CAD, CAD protein, Gallus gallus [A0A8V0Y085]

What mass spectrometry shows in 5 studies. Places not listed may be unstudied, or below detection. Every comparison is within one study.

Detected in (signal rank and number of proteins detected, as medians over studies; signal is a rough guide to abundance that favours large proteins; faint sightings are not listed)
- DT40 cells  rank 79 of 4100 (1 study)
- liver  rank 440 of 3300 (2 studies, 430 to 460)
- skeletal muscle  rank 340 of 1000 (1 study)
- embryonic fibroblasts  rank 780 of 2300 (1 study)
- brain  rank 1300 of 6300 (1 study)

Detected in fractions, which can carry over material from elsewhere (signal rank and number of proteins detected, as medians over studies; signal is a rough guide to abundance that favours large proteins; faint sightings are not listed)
- DT40 cells, chromatin  rank 270 of 4200 (1 study)